Title: Cold shock domain-containing protein E1 (I79_010806), Cricetulus griseus

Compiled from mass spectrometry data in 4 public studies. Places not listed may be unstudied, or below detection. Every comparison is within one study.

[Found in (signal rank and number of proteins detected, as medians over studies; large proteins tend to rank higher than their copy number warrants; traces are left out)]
- CHO-K1 cells [#1100 of 4400 (3 studies, 1000 to 1800)]
- CHO-K1GS cells [#1900 of 4700 (1 study)]

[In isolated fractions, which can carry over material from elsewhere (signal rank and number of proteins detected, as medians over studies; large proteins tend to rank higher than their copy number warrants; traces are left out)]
- CHO cells, subcellular fractions pooled [#1400 of 4600 (1 study)]